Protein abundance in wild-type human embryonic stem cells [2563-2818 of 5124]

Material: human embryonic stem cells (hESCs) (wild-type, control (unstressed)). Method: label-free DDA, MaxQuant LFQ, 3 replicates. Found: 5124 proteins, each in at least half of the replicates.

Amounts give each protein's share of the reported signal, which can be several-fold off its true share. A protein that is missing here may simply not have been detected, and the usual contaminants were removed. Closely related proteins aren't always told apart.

KIAA1217 (Sickle tail protein homolog) [Q5T5P2]: 40 ppm; DBT (Lipoamide acyltransferase component of branched-chain alpha-keto acid dehydrogenase complex, mitochondrial) [P11182]: 40 ppm; EIF2B3 (Translation initiation factor eIF2B subunit gamma) [Q9NR50]: 40 ppm; EIF4G3 (Eukaryotic translation initiation factor 4 gamma 3) [O43432]: 40 ppm; CHLSN (Protein cholesin) [Q9BRJ6]: 40 ppm; HIRA (Protein HIRA) [P54198]: 40 ppm; MICU1 (Calcium uptake protein 1, mitochondrial) [Q9BPX6]: 40 ppm; MMP14 (Matrix metalloproteinase-14) [P50281]: 40 ppm; BABAM2 (BRISC and BRCA1-A complex member 2) [Q9NXR7]: 40 ppm; ZC3H18 (Zinc finger CCCH domain-containing protein 18) [Q86VM9]: 40 ppm; IVNS1ABP (Influenza virus NS1A-binding protein) [Q9Y6Y0]: 40 ppm; SCO1 (Protein SCO1 homolog, mitochondrial) [O75880]: 40 ppm; PDK3 ([Pyruvate dehydrogenase (acetyl-transferring)] kinase isozyme 3, mitochondrial) [Q15120]: 40 ppm; SEPTIN10 (Septin-10) [Q9P0V9]: 40 ppm; CETN2 (Centrin-2) [P41208]: 40 ppm; UBE2G2 (Ubiquitin-conjugating enzyme E2 G2) [P60604]: 40 ppm; L1CAM (Neural cell adhesion molecule L1) [P32004]: 40 ppm; CELF2 (CUGBP Elav-like family member 2) [O95319]: 40 ppm.
CNOT11 (CCR4-NOT transcription complex subunit 11) [Q9UKZ1]: 40 ppm; TTK (Dual specificity protein kinase TTK) [P33981]: 40 ppm; SDF4 (45 kDa calcium-binding protein) [Q9BRK5]: 40 ppm; TUBGCP2 (Gamma-tubulin complex component 2) [Q9BSJ2]: 40 ppm; GOLGA3 (Golgin subfamily A member 3) [Q08378]: 40 ppm; PGM3 (Phosphoacetylglucosamine mutase) [O95394]: 40 ppm; PAXBP1 (PAX3- and PAX7-binding protein 1) [Q9Y5B6]: 40 ppm; QSER1 (Glutamine and serine-rich protein 1) [Q2KHR3]: 39 ppm; PIP5K1A (Phosphatidylinositol 4-phosphate 5-kinase type-1 alpha) [Q99755]: 39 ppm; SUCLG2 (Succinate--CoA ligase [GDP-forming] subunit beta, mitochondrial) [Q96I99]: 39 ppm; HECTD1 (E3 ubiquitin-protein ligase HECTD1) [Q9ULT8]: 39 ppm; FIBP (Acidic fibroblast growth factor intracellular-binding protein) [O43427]: 39 ppm; SKA3 (Spindle and kinetochore-associated protein 3) [Q8IX90]: 39 ppm; PRRC2B (Protein PRRC2B) [Q5JSZ5]: 39 ppm; ATP6V1F (V-type proton ATPase subunit F) [Q16864]: 39 ppm; SELENOF (Selenoprotein F) [O60613]: 39 ppm; TOX4 (TOX high mobility group box family member 4) [O94842]: 39 ppm; UBE2S (Ubiquitin-conjugating enzyme E2 S) [Q16763]: 39 ppm.
FAHD2A/FAHD2B (Oxaloacetate tautomerase FAHD2A, mitochondrial) [Q96GK7]: 39 ppm; PRPF38B (Pre-mRNA-splicing factor 38B) [Q5VTL8]: 39 ppm; SOD2 (Superoxide dismutase [Mn], mitochondrial) [P04179]: 39 ppm; MFAP1 (Microfibrillar-associated protein 1) [P55081]: 39 ppm; RBM5 (RNA-binding protein 5) [P52756]: 39 ppm; NDUFS6 (NADH dehydrogenase [ubiquinone] iron-sulfur protein 6, mitochondrial) [O75380]: 39 ppm; MMUT (Methylmalonyl-CoA mutase, mitochondrial) [P22033]: 39 ppm; NFXL1 (NF-X1-type zinc finger protein NFXL1) [Q6ZNB6]: 39 ppm; SLC5A6 (Sodium-dependent multivitamin transporter) [Q9Y289]: 39 ppm; NCK2 (Cytoplasmic protein NCK2) [O43639]: 39 ppm; CIAO1 (Probable cytosolic iron-sulfur protein assembly protein CIAO1) [O76071]: 39 ppm; CNOT3 (CCR4-NOT transcription complex subunit 3) [O75175]: 39 ppm; MANBA (Beta-mannosidase) [O00462]: 39 ppm; MRPL54 (Large ribosomal subunit protein mL54) [Q6P161]: 39 ppm; EMC7 (Endoplasmic reticulum membrane protein complex subunit 7) [Q9NPA0]: 39 ppm; TUBG1/TUBG2 (Tubulin gamma-1 chain) [P23258]: 39 ppm; TRIAP1 (TP53-regulated inhibitor of apoptosis 1) [O43715]: 39 ppm; MYH14 (Myosin-14) [Q7Z406]: 39 ppm.
ANAPC2 (Anaphase-promoting complex subunit 2) [Q9UJX6]: 39 ppm; SIRT1 (NAD-dependent protein deacetylase sirtuin-1) [Q96EB6]: 39 ppm; EXOC4 (Exocyst complex component 4) [Q96A65]: 39 ppm; DFFA (DNA fragmentation factor subunit alpha) [O00273]: 39 ppm; MED23 (Mediator of RNA polymerase II transcription subunit 23) [Q9ULK4]: 39 ppm; BAIAP2 (BAR/IMD domain-containing adapter protein 2) [Q9UQB8]: 39 ppm; STRIP1 (Striatin-interacting protein 1) [Q5VSL9]: 39 ppm; SAP130 (Histone deacetylase complex subunit SAP130) [Q9H0E3]: 39 ppm; INTS5 (Integrator complex subunit 5) [Q6P9B9]: 39 ppm; PPP1R14B (Protein phosphatase 1 regulatory subunit 14B) [Q96C90]: 39 ppm; UBE2E1 (Ubiquitin-conjugating enzyme E2 E1) [P51965]: 38 ppm; CEP170 (Centrosomal protein of 170 kDa) [Q5SW79]: 38 ppm; SLX9 (Ribosome biogenesis protein SLX9 homolog) [Q9NSI2]: 38 ppm; KIFC1 (Kinesin-like protein KIFC1) [Q9BW19]: 38 ppm; SMC6 (Structural maintenance of chromosomes protein 6) [Q96SB8]: 38 ppm; DNAJC11 (DnaJ homolog subfamily C member 11) [Q9NVH1]: 38 ppm; GPKOW (G-patch domain and KOW motifs-containing protein) [Q92917]: 38 ppm; TXN2 (Thioredoxin, mitochondrial) [Q99757]: 38 ppm.
QDPR (Dihydropteridine reductase) [P09417]: 38 ppm; ENDOG (Endonuclease G, mitochondrial) [Q14249]: 38 ppm; NME4 (Nucleoside diphosphate kinase, mitochondrial) [O00746]: 38 ppm; KNTC1 (Kinetochore-associated protein 1) [P50748]: 38 ppm; TMED7 (Transmembrane emp24 domain-containing protein 7) [Q9Y3B3]: 38 ppm; ASS1 (Argininosuccinate synthase) [P00966]: 38 ppm; NELFB (Negative elongation factor B) [Q8WX92]: 38 ppm; EPHB4 (Ephrin type-B receptor 4) [P54760]: 38 ppm; PLEKHG3 (Pleckstrin homology domain-containing family G member 3) [A1L390]: 38 ppm; MRPL21 (Large ribosomal subunit protein bL21m) [Q7Z2W9]: 38 ppm; CHD8 (Chromodomain-helicase-DNA-binding protein 8) [Q9HCK8]: 38 ppm; ATP6AP1 (V-type proton ATPase subunit S1) [Q15904]: 38 ppm; NELFA (Negative elongation factor A) [Q9H3P2]: 38 ppm; RPP40 (Ribonuclease P protein subunit p40) [O75818]: 38 ppm; POLR1F (DNA-directed RNA polymerase I subunit RPA43) [Q3B726]: 38 ppm; CAPN5 (Calpain-5) [O15484]: 38 ppm; NOCT (Nocturnin) [Q9UK39]: 38 ppm; DNPEP (Aspartyl aminopeptidase) [Q9ULA0]: 38 ppm.
MRPL22 (Large ribosomal subunit protein uL22m) [Q9NWU5]: 38 ppm; NAGLU (Alpha-N-acetylglucosaminidase) [P54802]: 38 ppm; ATP5MJ (ATP synthase F(0) complex subunit j, mitochondrial) [P56378]: 38 ppm; ZFC3H1 (Zinc finger C3H1 domain-containing protein) [O60293]: 38 ppm; SRFBP1 (Serum response factor-binding protein 1) [Q8NEF9]: 37 ppm; IMPA1 (Inositol monophosphatase 1) [P29218]: 37 ppm; TELO2 (Telomere length regulation protein TEL2 homolog) [Q9Y4R8]: 37 ppm; RHOG (Rho-related GTP-binding protein RhoG) [P84095]: 37 ppm; POM121 (Nuclear envelope pore membrane protein POM 121) [Q96HA1]: 37 ppm; ARF6 (ADP-ribosylation factor 6) [P62330]: 37 ppm; UPF2 (Regulator of nonsense transcripts 2) [Q9HAU5]: 37 ppm; GNPNAT1 (Glucosamine 6-phosphate N-acetyltransferase) [Q96EK6]: 37 ppm; PELO (Protein pelota homolog) [Q9BRX2]: 37 ppm; SOX2 (Transcription factor SOX-2) [P48431]: 37 ppm; SVIL (Supervillin) [O95425]: 37 ppm; STRN4 (Striatin-4) [Q9NRL3]: 37 ppm; ALDH16A1 (Aldehyde dehydrogenase family 16 member A1) [Q8IZ83]: 37 ppm; NOVA2 (RNA-binding protein Nova-2) [Q9UNW9]: 37 ppm.
RBM15B (Putative RNA-binding protein 15B) [Q8NDT2]: 37 ppm; DHX57 (Putative ATP-dependent RNA helicase DHX57) [Q6P158]: 37 ppm; RBFOX2 (RNA binding protein fox-1 homolog 2) [O43251]: 37 ppm; BICRA (BRD4-interacting chromatin-remodeling complex-associated protein) [Q9NZM4]: 37 ppm; GALK1 (Galactokinase) [P51570]: 37 ppm; STAU2 (Double-stranded RNA-binding protein Staufen homolog 2) [Q9NUL3]: 37 ppm; NUDT9 (ADP-ribose pyrophosphatase, mitochondrial) [Q9BW91]: 37 ppm; RAB35 (Ras-related protein Rab-35) [Q15286]: 37 ppm; RNF213 (E3 ubiquitin-protein ligase RNF213) [Q63HN8]: 37 ppm; MRPS17 (Small ribosomal subunit protein uS17m) [Q9Y2R5]: 37 ppm; H0YC42 (Tumor protein D52): 37 ppm; PIH1D1 (PIH1 domain-containing protein 1) [Q9NWS0]: 37 ppm; SPART (Spartin) [Q8N0X7]: 37 ppm; NOM1 (Nucleolar MIF4G domain-containing protein 1) [Q5C9Z4]: 37 ppm; ZC3H13 (Zinc finger CCCH domain-containing protein 13) [Q5T200]: 37 ppm; PPP4C (Serine/threonine-protein phosphatase 4 catalytic subunit) [P60510]: 37 ppm; YKT6 (Synaptobrevin homolog YKT6) [O15498]: 37 ppm; PEA15 (Astrocytic phosphoprotein PEA-15) [Q15121]: 37 ppm.
CCDC134 (Coiled-coil domain-containing protein 134) [Q9H6E4]: 37 ppm; DCAF7 (DDB1- and CUL4-associated factor 7) [P61962]: 37 ppm; NDUFB3 (NADH dehydrogenase [ubiquinone] 1 beta subcomplex subunit 3) [O43676]: 37 ppm; ARF5 (ADP-ribosylation factor 5) [P84085]: 37 ppm; PATZ1 (POZ-, AT hook-, and zinc finger-containing protein 1) [Q9HBE1]: 37 ppm; SIPA1L1 (Signal-induced proliferation-associated 1-like protein 1) [O43166]: 37 ppm; NRBP1 (Nuclear receptor-binding protein) [Q9UHY1]: 37 ppm; HMBS (Porphobilinogen deaminase) [P08397]: 37 ppm; CARHSP1 (Calcium-regulated heat-stable protein 1) [Q9Y2V2]: 36 ppm; MDK (Midkine) [P21741]: 36 ppm; NUSAP1 (Nucleolar and spindle-associated protein 1) [Q9BXS6]: 36 ppm; GLE1 (mRNA export factor GLE1) [Q53GS7]: 36 ppm; PWWP2A (PWWP domain-containing protein 2A) [Q96N64]: 36 ppm; NFS1 (Cysteine desulfurase) [Q9Y697]: 36 ppm; CSNK1D (Casein kinase I isoform delta) [P48730]: 36 ppm; GFUS (GDP-L-fucose synthase) [Q13630]: 36 ppm; PRDM14 (PR domain zinc finger protein 14) [Q9GZV8]: 36 ppm; FAM120A (Constitutive coactivator of PPAR-gamma-like protein 1) [Q9NZB2]: 36 ppm.
CHID1 (Chitinase domain-containing protein 1) [Q9BWS9]: 36 ppm; TAF6 (Transcription initiation factor TFIID subunit 6) [P49848]: 36 ppm; CUL5 (Cullin-5) [Q93034]: 36 ppm; CBX2 (Chromobox protein homolog 2) [Q14781]: 36 ppm; WDR48 (WD repeat-containing protein 48) [Q8TAF3]: 36 ppm; MRPL43 (Large ribosomal subunit protein mL43) [Q8N983]: 36 ppm; C11orf98 (Uncharacterized protein C11orf98) [E9PRG8]: 36 ppm; CRYBG1 (Beta/gamma crystallin domain-containing protein 1) [Q9Y4K1]: 36 ppm; KMT2A (Histone-lysine N-methyltransferase 2A) [Q03164]: 36 ppm; KIF14 (Kinesin-like protein KIF14) [Q15058]: 36 ppm; GYS1 (Glycogen [starch] synthase, muscle) [P13807]: 36 ppm; GOLGA5 (Golgin subfamily A member 5) [Q8TBA6]: 36 ppm; TMED2 (Transmembrane emp24 domain-containing protein 2) [Q15363]: 36 ppm; RBX1 (E3 ubiquitin-protein ligase RBX1) [P62877]: 36 ppm; CMC1 (COX assembly mitochondrial protein homolog) [Q7Z7K0]: 36 ppm; RP2 (Protein XRP2) [O75695]: 36 ppm; AGK (Acylglycerol kinase, mitochondrial) [Q53H12]: 36 ppm; ILK (Scaffold protein ILK) [Q13418]: 36 ppm.
MGST3 (Glutathione S-transferase 3, mitochondrial) [O14880]: 35 ppm; UPF3B (Regulator of nonsense transcripts 3B) [Q9BZI7]: 35 ppm; APOO (MICOS complex subunit MIC26) [Q9BUR5]: 35 ppm; DAPK1 (Death-associated protein kinase 1) [P53355]: 35 ppm; EFL1 (Elongation factor-like GTPase 1) [Q7Z2Z2]: 35 ppm; ARL2 (ADP-ribosylation factor-like protein 2) [P36404]: 35 ppm; GPX4 (Phospholipid hydroperoxide glutathione peroxidase GPX4) [P36969]: 35 ppm; ITPR2 (Inositol 1,4,5-trisphosphate-gated calcium channel ITPR2) [Q14571]: 35 ppm; SUN1 (SUN domain-containing protein 1) [O94901]: 35 ppm; CD81 (CD81 antigen) [P60033]: 35 ppm; TRNT1 (CCA tRNA nucleotidyltransferase 1, mitochondrial) [Q96Q11]: 35 ppm; CTTNBP2NL (CTTNBP2 N-terminal-like protein) [Q9P2B4]: 35 ppm; SKIC3 (Superkiller complex protein 3) [Q6PGP7]: 35 ppm; CUTA (Protein CutA) [O60888]: 35 ppm; HMGCL (Hydroxymethylglutaryl-CoA lyase, mitochondrial) [P35914]: 35 ppm; SH3GLB1 (Endophilin-B1) [Q9Y371]: 35 ppm; PCYT1B (Choline-phosphate cytidylyltransferase B) [Q9Y5K3]: 35 ppm; PIP4K2C (Phosphatidylinositol 5-phosphate 4-kinase type-2 gamma) [Q8TBX8]: 35 ppm.
PRC1 (Protein regulator of cytokinesis 1) [O43663]: 35 ppm; EDC3 (Enhancer of mRNA-decapping protein 3) [Q96F86]: 35 ppm; WDR6 (tRNA (34-2'-O)-methyltransferase regulator WDR6) [Q9NNW5]: 35 ppm; UNG (Uracil-DNA glycosylase) [P13051]: 35 ppm; STUB1 (E3 ubiquitin-protein ligase CHIP) [Q9UNE7]: 35 ppm; SMAD4 (Mothers against decapentaplegic homolog 4) [Q13485]: 35 ppm; PKN2 (Serine/threonine-protein kinase N2) [Q16513]: 35 ppm; GGCT (Gamma-glutamylcyclotransferase) [O75223]: 35 ppm; EP300 (Histone acetyltransferase p300) [Q09472]: 35 ppm; GATC (Glutamyl-tRNA(Gln) amidotransferase subunit C, mitochondrial) [O43716]: 35 ppm; CLASP2 (CLIP-associating protein 2) [O75122]: 35 ppm; CSTF2T (Cleavage stimulation factor subunit 2 tau variant) [Q9H0L4]: 35 ppm; ARFGAP1 (ADP-ribosylation factor GTPase-activating protein 1) [Q8N6T3]: 35 ppm; CCDC86 (Coiled-coil domain-containing protein 86) [Q9H6F5]: 35 ppm; CTSL (Procathepsin L) [P07711]: 35 ppm; DICER1 (Endoribonuclease Dicer) [Q9UPY3]: 35 ppm; IPO8 (Importin-8) [O15397]: 35 ppm; ARMCX1 (Armadillo repeat-containing X-linked protein 1) [Q9P291]: 34 ppm.
GAK (Cyclin-G-associated kinase) [O14976]: 34 ppm; TXNDC9 (Thioredoxin domain-containing protein 9) [O14530]: 34 ppm; ATOX1 (Copper transport protein ATOX1) [O00244]: 34 ppm; ITPA (Inosine triphosphate pyrophosphatase) [Q9BY32]: 34 ppm; GNA11 (Guanine nucleotide-binding protein subunit alpha-11) [P29992]: 34 ppm; BTAF1 (TATA-binding protein-associated factor 172) [O14981]: 34 ppm; TMCO1 (Calcium load-activated calcium channel) [Q9UM00]: 34 ppm; ROR1 (Inactive tyrosine-protein kinase transmembrane receptor ROR1) [Q01973]: 34 ppm; LCP1 (Plastin-2) [P13796]: 34 ppm; CAB39 (Calcium-binding protein 39) [Q9Y376]: 34 ppm; FCF1 (rRNA-processing protein FCF1 homolog) [Q9Y324]: 34 ppm; PHF14 (PHD finger protein 14) [O94880]: 34 ppm; DHFR (Dihydrofolate reductase) [P00374]: 34 ppm; NIF3L1 (NIF3-like protein 1) [Q9GZT8]: 34 ppm; KDM4A (Lysine-specific demethylase 4A) [O75164]: 34 ppm; BRD2 (Bromodomain-containing protein 2) [P25440]: 34 ppm; NENF (Neudesin) [Q9UMX5]: 34 ppm; EIF2B5 (Translation initiation factor eIF2B subunit epsilon) [Q13144]: 34 ppm.
TIGAR (Fructose-2,6-bisphosphatase TIGAR) [Q9NQ88]: 34 ppm; ATP6AP2 (Renin receptor) [O75787]: 34 ppm; EXOC2 (Exocyst complex component 2) [Q96KP1]: 34 ppm; PLPBP (Pyridoxal phosphate homeostasis protein) [O94903]: 34 ppm; MTPAP (Poly(A) RNA polymerase, mitochondrial) [Q9NVV4]: 34 ppm; ELOA (Elongin-A) [Q14241]: 34 ppm; SNX1 (Sorting nexin-1) [Q13596]: 34 ppm; CLTB (Clathrin light chain B) [P09497]: 34 ppm; CHCHD5 (Coiled-coil-helix-coiled-coil-helix domain-containing protein 5) [Q9BSY4]: 34 ppm; TUBA4A (Tubulin alpha-4A chain) [P68366]: 34 ppm; RPL36AL/RPL36A (Ribosomal protein eL42-like) [Q969Q0]: 34 ppm; GCA (Grancalcin) [P28676]: 34 ppm; PTPN23 (Tyrosine-protein phosphatase non-receptor type 23) [Q9H3S7]: 34 ppm; BRD1 (Bromodomain-containing protein 1) [O95696]: 34 ppm; DDAH2 (Putative hydrolase DDAH2) [O95865]: 34 ppm; MNAT1 (CDK-activating kinase assembly factor MAT1) [P51948]: 34 ppm; SKIC2 (Superkiller complex protein 2) [Q15477]: 34 ppm; GAL (Galanin peptides) [P22466]: 34 ppm.
FTH1 (Ferritin heavy chain) [P02794]: 34 ppm; HTT (Huntingtin) [P42858]: 34 ppm; PAK4 (Serine/threonine-protein kinase PAK 4) [O96013]: 34 ppm; FABP3 (Fatty acid-binding protein, heart) [P05413]: 34 ppm; DAXX (Death domain-associated protein 6) [Q9UER7]: 34 ppm; DYSF (Dysferlin) [O75923]: 34 ppm; MYO1D (Unconventional myosin-Id) [O94832]: 33 ppm; BRD7 (Bromodomain-containing protein 7) [Q9NPI1]: 33 ppm; PPFIBP1 (Liprin-beta-1) [Q86W92]: 33 ppm; GNL1 (Guanine nucleotide-binding protein-like 1) [P36915]: 33 ppm; PHC1 (Polyhomeotic-like protein 1) [P78364]: 33 ppm; PFDN1 (Prefoldin subunit 1) [O60925]: 33 ppm; ABI2 (Abl interactor 2) [Q9NYB9]: 33 ppm; ACADSB (Short/branched chain specific acyl-CoA dehydrogenase, mitochondrial) [P45954]: 33 ppm; TRAPPC4 (Trafficking protein particle complex subunit 4) [Q9Y296]: 33 ppm; GLMN (Glomulin) [Q92990]: 33 ppm; AP1S2 (AP-1 complex subunit sigma-2) [P56377]: 33 ppm; GRAMD1A (Protein Aster-A) [Q96CP6]: 33 ppm.
COPS8 (COP9 signalosome complex subunit 8) [Q99627]: 33 ppm; ARMC6 (Armadillo repeat-containing protein 6) [Q6NXE6]: 33 ppm; ZNF195 (Zinc finger protein 195) [O14628]: 33 ppm; GINS4 (DNA replication complex GINS protein SLD5) [Q9BRT9]: 33 ppm.